**Danio rerio Transaldolase (taldo1) [Q6P6Y0]**

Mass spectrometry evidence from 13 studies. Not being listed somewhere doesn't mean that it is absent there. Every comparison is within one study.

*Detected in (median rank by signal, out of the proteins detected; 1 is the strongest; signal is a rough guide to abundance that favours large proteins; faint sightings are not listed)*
PAC2 cells [#93 of 6400 (1 study)]
sperm [#160 of 4700 (1 study)]
gastrointestinal tract [#100 of 1700 (1 study)]
gut [#92 of 480 (1 study)]
larva [#350 of 6000 (1 study)]
testis [#160 of 1100 (1 study)]
liver [#270 of 3000 (2 studies, 230 to 310)]
atrium [#420 of 5300 (1 study)]
eye [#340 of 2700 (1 study)]
larval trunk [#520 of 5700 (1 study)]
ventricle [#560 of 5000 (1 study)]
heart atrium [#370 of 830 (1 study)]
medulla oblongata [#380 of 580 (1 study)]
telencephalon [#460 of 700 (1 study)]

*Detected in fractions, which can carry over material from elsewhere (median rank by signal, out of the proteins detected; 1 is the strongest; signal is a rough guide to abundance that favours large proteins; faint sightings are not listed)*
lens, cortex [#170 of 1600 (1 study)]
lens, nucleus [#180 of 1500 (1 study)]